## Rattus norvegicus Slc1a1, Excitatory amino acid transporter 3

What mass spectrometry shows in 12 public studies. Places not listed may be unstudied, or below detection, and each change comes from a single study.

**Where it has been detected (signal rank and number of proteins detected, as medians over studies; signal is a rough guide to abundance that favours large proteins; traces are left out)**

urine | #560 of 1900 (1 study)
kidney | #2500 of 5100 (5 studies, 1500 to 4600)
cortical neurons | #2800 of 4700 (1 study)
kidney tubules | #3200 of 5900 (1 study)
glomerulus | #3500 of 6200 (1 study)
hippocampus | #4700 of 8000 (3 studies, 3200 to 5600)
INS-1E cells | #6800 of 10000 (1 study)

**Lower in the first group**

Fbxw7 siRNA knockdown vs non-targeting control siRNA, in rat primary oligodendrocyte precursor cells differentiated into oligodendrocytes in culture for 72 h after siRNA electroporation: 1.3x (n=5)